folK, 2-amino-4-hydroxy-6-hydroxymethyldihydropteridine pyrophosphokinase, Escherichia coli

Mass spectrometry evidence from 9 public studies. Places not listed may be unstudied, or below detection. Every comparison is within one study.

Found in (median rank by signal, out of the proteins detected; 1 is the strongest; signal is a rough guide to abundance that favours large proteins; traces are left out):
• cultured cells — rank 1100 of 2200 (8 studies, middle half 960 to 1400)
• biofilm — rank 1800 of 2500 (1 study)

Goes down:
• sdsR deletion vs wild type, in Escherichia coli K-12 MG1655 cells grown in Gutnick minimal medium and nitrogen-starved for 24 h: 1.4x (n=3)